# Tropomyosin alpha-4 chain (Tpm4) in Mus musculus [Q6IRU2] (entries 1 to 294 of 589)

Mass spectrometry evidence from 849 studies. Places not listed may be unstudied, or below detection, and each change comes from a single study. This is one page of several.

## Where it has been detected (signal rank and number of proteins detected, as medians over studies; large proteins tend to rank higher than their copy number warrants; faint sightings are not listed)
  cardiac endothelial cells | #16 of 2100 (1 study)
  tenocytes | #31 of 6200 (1 study)
  calvarial osteoblasts | #28 of 4800 (1 study)
  glomeruli | #66 of 9700 (1 study)
  mesangial cells | #40 of 3500 (1 study)
  small cell lung cancer cells | #62 of 5700 (1 study)
  pericytes | #64 of 5000 (1 study)
  lung fibroblasts | #78 of 7100 (1 study)
  reprogrammed hepatocytes | #62 of 3800 (1 study)
  RIL-175 cells | #46 of 1900 (1 study)
  glomerulus | #72 of 4200 (5 studies, 60 to 320)
  bEnd.3 cells | #82 of 5300 (2 studies, 57 to 110)
  MutuDC cells | #91 of 6400 (1 study)
  peripheral nerve | #65 of 2900 (1 study)
  skin fibroblasts | #90 of 5400 (1 study)
  C2C12 myoblasts | #54 of 1700 (1 study)
  kidney abscess (Mus musculus with Staphylococcus aureus) | #63 of 2100 (1 study)
  abscess interface (Mus musculus with Staphylococcus aureus) | #65 of 2200 (1 study)
  3T3-L1 adipocytes | #76 of 3000 (1 study)
  GT1-7 cells | #86 of 3700 (1 study)
  renal proximal tubule cells | #69 of 2000 (1 study)
  MC3T3 cells | #34 of 480 (1 study)
  kidney glomerulus | #150 of 8800 (1 study)
  granulosa cells | #92 of 3200 (1 study)
  cerebral microvessels | #89 of 2300 (1 study)
  embryonic fibroblasts | #130 of 4800 (26 studies, middle half 78 to 180)
  induced regulatory T cells | #120 of 3800 (1 study)
  kidney medullary cells | #130 of 4200 (1 study)
  cultured microglia | #160 of 7000 (1 study)
  AML12 cells | #130 of 4100 (3 studies, 110 to 360)
  C2C12 myotubes | #120 of 3700 (4 studies, 66 to 160)
  CLU177 cells | #130 of 4100 (1 study)
  fibroblasts | #160 of 6400 (2 studies, 130 to 200)
  epididymal white adipose tissue | #140 of 4800 (5 studies, 98 to 330)
  mast cells | #170 of 6600 (1 study)
  pulmonary artery smooth muscle cells | #99 of 2200 (1 study)
  pancreatic cancer cells | #180 of 7100 (1 study)
  NIH-3T3 cells | #140 of 4100 (10 studies, middle half 91 to 220)
  spleen | #180 of 6100 (13 studies, middle half 130 to 300)
  activated splenocytes | #160 of 5000 (1 study)
  gonadal white adipocytes | #210 of 7600 (1 study)
  MPC3 cells | #120 of 2500 (1 study)
  cardiac outflow tract | #200 of 6200 (1 study)
  bone marrow inflammatory monocytes | #210 of 6700 (1 study)
  Renca cells | #79 of 920 (1 study)
  iKras PDAC cells | #200 of 5100 (1 study)
  RAW264.7 cells (Mus musculus with Streptococcus suis) | #150 of 2800 (1 study)
  hepatoma cells | #260 of 8600 (1 study)
  lung | #200 of 5000 (22 studies, middle half 140 to 320)
  blood basophils | #180 of 3700 (1 study)
  forepaw | #180 of 3500 (1 study)
  C2C12 cells | #240 of 6100 (2 studies, 210 to 260)
  lung adenocarcinoma cells | #230 of 5500 (1 study)
  cortical astrocytes | #200 of 3900 (2 studies, 150 to 240)
  neuroblastoma tumor | #300 of 8200 (2 studies, 200 to 400)
  cochlea | #120 of 1300 (1 study)
  primary myoblasts | #250 of 5000 (2 studies, 160 to 330)
  spinal cord macrophages | #320 of 8400 (1 study)
  pancreatic ductal adenocarcinoma xenograft (Homo sapiens with Mus musculus) | #190 of 2800 (1 study)
  spinal cord neural stem cells | #270 of 5400 (1 study)
  podocytes | #270 of 5500 (2 studies, 20 to 520)
  posterior presomitic mesoderm | #320 of 7400 (1 study)
  mIMCD-3 cells | #260 of 5100 (2 studies, 120 to 400)
  back skin dermis | #160 of 1900 (1 study)
  sciatic nerve | #280 of 5500 (6 studies, 130 to 480)
  forebrain | #330 of 7600 (1 study)
  periodontal ligament | #85 of 500 (1 study)
  glomerular endothelial cells | #240 of 4000 (1 study)
  natural killer cells | #260 of 4600 (2 studies, 160 to 360)
  brain endothelial cells | #220 of 3100 (7 studies, 44 to 490)
  spleen B cells | #300 of 5900 (2 studies, 300 to 310)
  kidney (Mus musculus with Mouse kidney parvovirus) | #180 of 2100 (1 study)
  somites | #340 of 7500 (1 study)
  ear dermis | #180 of 2000 (1 study)
  alveolar type 2 cells | #250 of 3700 (1 study)
  orthotopic ovarian tumor | #120 of 930 (1 study)
  back skin | #240 of 3600 (1 study)
  Pfa1 cells | #260 of 4100 (1 study)
  mammary tumor cells | #220 of 2800 (2 studies, 120 to 320)
  pancreatic cancer organoids | #300 of 5100 (1 study)
  trachea | #150 of 1300 (1 study)
  paw skin | #360 of 6900 (2 studies, 330 to 390)
  lung endothelial cells | #130 of 900 (1 study)
  macrophages | #330 of 5500 (2 studies, 290 to 370)
  anterior presomitic mesoderm | #390 of 7500 (1 study)
  muscle stem cells | #340 of 5900 (2 studies, 180 to 510)
  Hepa 1-6 cells | #350 of 6100 (2 studies, 290 to 420)
  cytotoxic T cells | #380 of 6600 (5 studies, 300 to 570)
  Th2 cells | #400 of 7200 (2 studies, 270 to 530)
  circle of Willis | #300 of 4000 (1 study)
  KP-1 cells | #290 of 3600 (1 study)
  γδT17 cells | #380 of 6100 (1 study)
  liver endothelial cells | #310 of 4100 (1 study)
  neural progenitor cells | #240 of 2400 (3 studies, 150 to 310)
  intestine | #390 of 6000 (4 studies, 99 to 690)
  tail tendon | #240 of 2300 (1 study)
  bone marrow pro/pre-B cells | #320 of 4200 (1 study)
  large intestine | #430 of 7300 (1 study)
  blastocyst | #340 of 4400 (3 studies, 230 to 1100)
  left atrium | #380 of 5500 (1 study)
  bone marrow-derived macrophages | #310 of 3600 (13 studies, middle half 220 to 350)
  lung tumor | #370 of 5000 (2 studies, 220 to 520)
  activated T cells | #260 of 2300 (1 study)
  femur | #420 of 6200 (1 study)
  bone marrow-derived dendritic cells (Mus musculus with Murine coronavirus) | #280 of 2600 (1 study)
  skeletal muscle endothelial cells | #160 of 810 (1 study)
  liver-recruited macrophages | #380 of 4600 (1 study)
  distal colon | #440 of 6000 (1 study)
  osteoclasts | #330 of 3400 (1 study)
  LM3 cells | #430 of 5800 (1 study)
  E0771 cells | #450 of 6000 (1 study)
  CD8+ T cells | #470 of 6500 (14 studies, middle half 280 to 630)
  RAW264.7 cells | #360 of 3800 (6 studies, 47 to 1200)
  humerus | #91 of 240 (1 study)
  ovary | #480 of 6900 (2 studies, 280 to 690)
  thoracic aorta | #390 of 4400 (2 studies, 280 to 500)
  mammary xenograft tumor (Homo sapiens with Mus musculus) | #540 of 8100 (1 study)
  neural stem cells | #360 of 3600 (4 studies, 240 to 820)
  colonic mucus | #230 of 1500 (1 study)
  hematopoietic progenitor cells | #490 of 6600 (1 study)
  peritoneal exudate cells | #420 of 4700 (1 study)
  cortico-hippocampal neurons | #380 of 3800 (1 study)
  bone marrow monocytes | #400 of 4100 (1 study)
  head | #470 of 5800 (1 study)
  proximal colon | #480 of 5900 (1 study)
  NCU10K cells | #370 of 3600 (1 study)
  soleus muscle | #420 of 4500 (6 studies, 89 to 900)
  skin | #320 of 2600 (4 studies, 110 to 500)
  kidney | #450 of 5100 (26 studies, middle half 340 to 600)
  heart endothelial cells | #180 of 820 (1 study)
  immortalized bone marrow-derived macrophages | #420 of 4400 (5 studies, 280 to 2100)
  saliva | #330 of 2700 (1 study)
  peritoneal macrophages | #520 of 6800 (1 study)
  pre-B cells | #350 of 3000 (2 studies, 290 to 400)
  bone marrow-derived dendritic cells | #340 of 2900 (2 studies, 330 to 360)
  MEF cells | #460 of 5100 (1 study)
  gonadal adipose tissue | #520 of 6400 (1 study)
  subcutaneous white adipose tissue | #510 of 6100 (3 studies, 350 to 680)
  neocortex | #470 of 5100 (1 study)
  muscle satellite cells | #340 of 2700 (1 study)
  kidney cortex | #280 of 1700 (2 studies, 98 to 460)
  spleen T cells | #390 of 3300 (1 study)
  Pfa1 embryonic fibroblasts | #300 of 1900 (1 study)
  astrocytes | #560 of 6800 (2 studies, 210 to 900)
  embryo head | #580 of 7400 (1 study)
  bone marrow-derived macrophages (Mus musculus with Mycobacterium avium) | #320 of 2100 (1 study)
  stomach | #600 of 7700 (3 studies, 240 to 1100)
  colon | #400 of 3300 (12 studies, middle half 300 to 440)
  hepatocellular carcinoma tumor | #230 of 1100 (1 study)
  pancreatic epithelial cells | #510 of 5400 (1 study)
  cortical GFP-negative cells | #440 of 3900 (2 studies, 410 to 470)
  AML cells | #530 of 5600 (1 study)
  lymph node fibroblastic reticular cells | #380 of 2800 (1 study)
  forearm bone | #580 of 6400 (1 study)
  aorta | #380 of 2800 (6 studies, 250 to 1500)
  aortic arch | #320 of 1900 (2 studies, 300 to 340)
  preosteoclasts | #550 of 5600 (1 study)
  CT26 cells | #340 of 2100 (1 study)
  KPK cells | #450 of 3700 (1 study)
  MIN6 cells | #560 of 5600 (2 studies, 410 to 710)
  middle cerebral artery | #240 of 1100 (1 study)
  splenic red pulp macrophages | #600 of 6400 (1 study)
  blood myeloid cells | #580 of 6000 (1 study)
  diaphragm | #600 of 6100 (1 study)
  right ventricle | #530 of 4800 (4 studies, 400 to 700)
  type II pneumocytes | #310 of 1600 (1 study)
  liver sinusoidal endothelial cells | #620 of 6500 (1 study)
  flexor digitorum brevis muscle | #320 of 1700 (1 study)
  B16-F10 cells | #680 of 7400 (1 study)
  thymus | #700 of 7800 (3 studies, 520 to 1200)
  sublingual gland | #510 of 3900 (1 study)
  monocytic MDSCs | #350 of 1900 (1 study)
  spinal cord stem cell cultures | #580 of 4900 (1 study)
  blood serum | #190 of 520 (1 study)
  seminal vesicle | #200 of 560 (1 study)
  small intestine | #610 of 5200 (3 studies, 480 to 700)
  bone marrow | #440 of 2600 (5 studies, 20 to 1500)
  CD4+ T cells | #670 of 6100 (9 studies, middle half 370 to 840)
  cecal submucosal edema | #390 of 2100 (1 study)
  colon epithelial cells | #600 of 4700 (5 studies, 110 to 1300)
  cortical projection neurons | #330 of 1400 (1 study)
  myeloid-derived suppressor cells | #160 of 340 (1 study)
  embryonic cerebral cortex | #690 of 6200 (2 studies, 590 to 790)
  embryo | #670 of 5700 (1 study)
  pancreatic islets | #680 of 5700 (6 studies, 290 to 1800)
  left ventricle | #610 of 4700 (6 studies, 430 to 1100)
  pelvis | #700 of 6100 (1 study)
  intestinal organoids | #610 of 4600 (3 studies, 260 to 1500)
  ileum (Mus musculus with Schistosoma mansoni) | #300 of 1100 (1 study)
  skeletal muscle | #520 of 3200 (16 studies, middle half 410 to 840)
  BV-2 cells | #710 of 6000 (5 studies, 570 to 880)
  gonadal white adipose tissue | #300 of 1000 (1 study)
  cornea | #310 of 1100 (1 study)
  ileum | #370 of 1600 (3 studies, 180 to 450)
  small mesenteric artery | #310 of 1100 (1 study)
  naive CD4+ T cells | #560 of 3500 (4 studies, 480 to 1400)
  amniotic fluid | #220 of 530 (1 study)
  blood plasma | #400 of 1700 (2 studies, 240 to 560)
  microglia | #760 of 6000 (9 studies, middle half 710 to 1400)
  cardiomyocytes | #730 of 5500 (3 studies, 620 to 830)
  dorsal root ganglion | #870 of 7900 (3 studies, 820 to 960)
  alveolar macrophages | #630 of 4000 (1 study)
  triceps brachii muscle | #450 of 2000 (1 study)
  kidney tubules | #780 of 6100 (2 studies)
  jejunum | #680 of 4500 (4 studies, 400 to 1100)
  heart | #600 of 3400 (37 studies, middle half 430 to 720)
  Neuro-2a cells | #610 of 3500 (3 studies, 390 to 810)
  fetal liver HSPCs | #630 of 3800 (1 study)
  Paneth cells | #700 of 4600 (1 study)
  cortical cultures | #540 of 2700 (2 studies, 300 to 770)
  quadriceps muscle | #660 of 4000 (3 studies, 630 to 1300)
  Paneth cells (Mus musculus with Salmonella enterica) | #710 of 4600 (1 study)
  cecum | #690 of 4200 (1 study)
  peritoneal mast cells | #730 of 4700 (1 study)
  heart left ventricle | #630 of 3500 (6 studies, 270 to 810)
  T cells | #770 of 5100 (4 studies, 190 to 1400)
  lens fiber cells | #540 of 2300 (1 study)
  intestinal dendritic cells | #270 of 580 (1 study)
  lung neutrophils | #720 of 4000 (2 studies, 710 to 720)
  tibialis anterior muscle | #620 of 3000 (1 study)
  cerebrospinal fluid | #490 of 1800 (3 studies, 370 to 880)
  naive CD8+ T cells | #800 of 4700 (2 studies, 660 to 950)
  Hoxb8-FL cells | #600 of 2600 (1 study)
  activated CD4+ T cells | #810 of 4600 (2 studies, 630 to 980)
  B cells | #950 of 6000 (3 studies, 270 to 2600)
  TtT/GF cells | #550 of 2000 (1 study)
  adipose tissue | #1000 of 6500 (1 study)
  cortical neurons | #950 of 5800 (6 studies, 280 to 1700)
  marginal zone B cells | #880 of 4900 (1 study)
  BMA3.1A7 cells | #940 of 5500 (1 study)
  splenic marginal zone B cells | #880 of 4900 (1 study)
  colon epithelium (Mus musculus with Citrobacter rodentium) | #1000 of 6300 (1 study)
  Th17 cells | #860 of 4600 (2 studies, 730 to 980)
  calvaria | #880 of 4600 (1 study)
  superior mesenteric artery | #640 of 2400 (1 study)
  cortical cultures (Mus musculus with Human alphaherpesvirus 1) | #840 of 4100 (1 study)
  submandibular gland | #820 of 3900 (1 study)
  pluripotent stem cells | #1100 of 7000 (1 study)
  activated B cells | #1200 of 7800 (2 studies, 520 to 1900)
  Y1 cells | #800 of 3400 (1 study)
  brown adipose tissue | #920 of 4500 (10 studies, middle half 600 to 1200)
  LLC cells | #1000 of 5500 (1 study)
  colon (Mus musculus with Citrobacter rodentium) | #950 of 4700 (1 study)
  intestinal crypts | #850 of 3800 (2 studies, 670 to 1000)
  splenic CD4+ T cells | #570 of 1700 (1 study)
  muscle | #820 of 3500 (2 studies, 560 to 1100)
  ascites | #540 of 1500 (2 studies, 340 to 730)
  dorsal root ganglion macrophages | #600 of 1900 (1 study)
  cortical neurons (Mus musculus with West Nile virus) | #980 of 4800 (1 study)
  colon secretory progenitor cells | #480 of 1100 (1 study)
  oocytes | #630 of 2000 (3 studies, 260 to 1300)
  T-cell blasts | #920 of 4100 (1 study)
  prostate | #790 of 3100 (2 studies, 730 to 860)
  lymph node T cells | #1200 of 7000 (1 study)
  ML-1 cells | #1200 of 7000 (1 study)
  ventral tegmental area | #840 of 3200 (1 study)
  intestinal villus | #480 of 1000 (1 study)
  heart infarct border zone | #800 of 2900 (1 study)
  spermatogonia | #1300 of 7300 (1 study)
  colon enterocytes | #580 of 1500 (1 study)
  J774A.1 cells | #1200 of 5900 (1 study)
  embryonic heart ventricle | #340 of 500 (1 study)
  extensor digitorum longus muscle | #900 of 3400 (2 studies, 480 to 1300)
  lens | #890 of 3100 (2 studies, 730 to 1000)
  pancreas | #1400 of 7000 (3 studies, 1100 to 2800)
  colon crypt stem cells | #660 of 1600 (1 study)
  intestinal smooth muscle | #520 of 960 (1 study)
  MH22a cells | #1300 of 6300 (1 study)
  intestinal epithelial cells | #1400 of 7300 (1 study)
  blood progenitor cells | #1500 of 8300 (1 study)
  EpH4 cells | #710 of 1800 (1 study)
  muscle-tendon junction | #980 of 3400 (1 study)
  skeletal muscle fibers | #690 of 1600 (2 studies, 530 to 850)
  midbrain | #1200 of 5100 (1 study)
  Purkinje cells | #900 of 2600 (1 study)
  Hoxb8-derived macrophages | #1300 of 5100 (2 studies, 230 to 2300)
  liver | #1200 of 4800 (85 studies, middle half 840 to 1600)
  embryonic stem cells | #1200 of 4900 (26 studies, middle half 950 to 1600)
  colon absorptive progenitor cells | #720 of 1600 (1 study)
  colon tuft cells | #510 of 830 (1 study)
  bone marrow neutrophils | #1100 of 4000 (3 studies, 750 to 1200)
  lung tumor-derived cells | #770 of 1800 (1 study)
  synovial fluid | #810 of 2000 (1 study)
  intestinal crypt (Paneth cell-enriched) | #580 of 1000 (1 study)
  retina | #1200 of 3800 (12 studies, middle half 830 to 1600)
  brainstem | #1300 of 5000 (2 studies, 900 to 1800)
  aortic root | #940 of 2400 (1 study)
  inhibitory forebrain neurons | #1200 of 3800 (1 study)
  CGR8 cells | #1500 of 6000 (1 study)
  hypothalamus | #1400 of 5000 (8 studies, middle half 1300 to 1400)
  bronchoalveolar lavage fluid | #860 of 1900 (2 studies, 570 to 1200)
  tendon | #1100 of 3000 (2 studies, 740 to 1500)
  primary neurons | #610 of 900 (1 study)
  immortalized macrophages | #1200 of 3400 (2 studies, 600 to 1800)